Methanococcus maripaludis gfcR – Transcriptional regulator GfcR [Q6M139]

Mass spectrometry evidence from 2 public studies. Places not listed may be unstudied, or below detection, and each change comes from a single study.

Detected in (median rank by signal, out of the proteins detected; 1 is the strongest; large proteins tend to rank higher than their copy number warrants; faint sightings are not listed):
  cultured cells  #450 of 1200 (2 studies, 420 to 480)
  cultured cells (Methanococcus maripaludis with Desulfovibrio vulgaris)  #770 of 3000 (1 study)

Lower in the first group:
  syntrophic coculture of Methanococcus maripaludis and Desulfovibrio vulgaris | HR2 coculture sample 300 vs ancestral coculture | 3.7x (n=5)
  syntrophic coculture of Methanococcus maripaludis and Desulfovibrio vulgaris | HR2 coculture sample 1000 vs ancestral coculture | 3x (n=5)